Intracellular metabolites in human BT-474 breast cancer cells after 20 µM rotenone versus vehicle

BT-474 human breast cancer cells were treated for 24 h with a high dose, 20 µM, of the complex I inhibitor rotenone or with DMSO vehicle. Metabolites were extracted with cold methanol and measured by targeted HILIC tandem mass spectrometry. Complex I inhibition halts respiration fed by NADH and forces cells to rely on glycolysis.

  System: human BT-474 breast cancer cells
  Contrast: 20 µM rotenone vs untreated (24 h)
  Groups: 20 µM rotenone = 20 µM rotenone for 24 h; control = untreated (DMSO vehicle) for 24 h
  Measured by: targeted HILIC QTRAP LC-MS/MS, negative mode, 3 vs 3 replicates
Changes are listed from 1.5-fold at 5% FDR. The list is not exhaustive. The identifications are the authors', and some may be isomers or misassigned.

Of 74 compounds tested, 22 were higher and 22 lower in “20 µM rotenone” than in “control”.

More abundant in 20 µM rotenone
  4-Aminobenzoic acid | 9.9x, 3/3 agree
  Lysine | 5.4x, 3/3 agree
  Lactic acid | 3.7x, 3/3 agree
  Citrulline | 3.4x, 3/3 agree
  NADH | 3x, 3/3 agree
  Cystine | 2.9x, 3/3 agree
  Phenylalanine | 2.5x, 3/3 agree
  Threonine | 2.5x, 3/3 agree
  Arginine | 2.4x, 3/3 agree
  Valine | 2.4x, 3/3 agree
  Histidine | 2.2x, 3/3 agree
  Tryptophan | 2.1x, 3/3 agree
  Leucine | 2.1x, 3/3 agree
  Tyrosine | 2x, 3/3 agree
  Isoleucine | 1.9x, 3/3 agree
  Cysteine | 1.9x, 3/3 agree
  Palmitic acid | 1.9x, 3/3 agree
  Stearic acid | 1.8x, 3/3 agree
  Glutamine | 1.6x, 3/3 agree
  Myristic acid | 1.6x, 3/3 agree
  Methionine | 1.5x, 3/3 agree
  Palmitoleic acid | 1.5x, 3/3 agree

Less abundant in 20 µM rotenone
  Succinyl-CoA | 31x, 3/3 agree
  Succinic acid | 25x, 3/3 agree
  Oxaloacetic acid | 22x, 3/3 agree
  2-Oxoglutaric acid | 8.6x, 3/3 agree
  Propionyl-CoA | 8x, 3/3 agree
  Malonyl-CoA | 3.9x, 3/3 agree
  Palmitoyl-CoA | 3.4x, 3/3 agree
  Oleoyl-CoA | 3.3x, 3/3 agree
  Fumaric acid | 3x, 3/3 agree
  Butyryl-CoA | 2.5x, 3/3 agree
  Malic acid | 2.5x, 3/3 agree
  Palmitoleoyl-CoA | 2.3x, 3/3 agree
  Myristoyl-CoA | 2.3x, 3/3 agree
  Taurine | 1.9x, 3/3 agree
  NAD+ | 1.9x, 3/3 agree
  GSSG | 1.8x, 3/3 agree
  Butyric acid | 1.7x, 3/3 agree
  FAD | 1.7x, 3/3 agree
  Pantothenic acid | 1.6x, 3/3 agree
  Aspartic acid | 1.6x, 3/3 agree
  Pyruvic acid | 1.6x, 3/3 agree
  Uric acid | 1.5x, 3/3 agree

Free fatty acids (palmitic, stearic, myristic and palmitoleic acid) are 1.5- to 1.9-fold higher, while long-chain acyl-CoAs are lower, palmitoyl-CoA and oleoyl-CoA more than 3-fold. TCA cycle intermediates are strongly depleted, with succinyl-CoA down 31-fold. At this dose lactate rises 3.7-fold and pyruvate falls slightly.